Candida albicans PGA4, 1,3-beta-glucanosyltransferase PGA4

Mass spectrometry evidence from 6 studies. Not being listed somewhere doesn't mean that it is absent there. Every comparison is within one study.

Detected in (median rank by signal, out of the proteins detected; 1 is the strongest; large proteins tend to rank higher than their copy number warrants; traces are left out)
- cultured cells: #1200 of 3600 (3 studies, 640 to 1600)
- bone marrow-derived macrophages (Mus musculus with Candida albicans): #2100 of 9300 (1 study)

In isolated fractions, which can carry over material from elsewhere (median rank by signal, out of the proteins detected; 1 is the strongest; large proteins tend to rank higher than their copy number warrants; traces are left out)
- biofilm, extracellular vesicles: #79 of 400 (1 study)
- cultured cells, mitochondria: #340 of 2000 (1 study)